Trypanosoma brucei Tb927.9.9290 (polyadenylate-binding protein 1) [Tb927.9.9290:mRNA-p1]

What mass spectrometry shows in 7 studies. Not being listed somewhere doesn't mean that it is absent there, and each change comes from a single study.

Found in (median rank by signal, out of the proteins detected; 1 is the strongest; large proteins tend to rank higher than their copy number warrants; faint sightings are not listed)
- bloodstream form — rank 450 of 3900 (1 study)
- cultured cells — rank 550 of 3700 (4 studies, 220 to 850)

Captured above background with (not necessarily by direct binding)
- PABP1-TurboID pull-down vs untagged wild-type control — streptavidin pull-downs of biotinylated proteins from Trypanosoma brucei bloodstream-form cells — quantified only in PABP1 bait (n=3)
- eYFP-MVP1 pull-down vs untagged parental control, Triton X-100 low salt — anti-GFP pull-downs from procyclic-form Trypanosoma brucei brucei cells — 4.7× (n=3)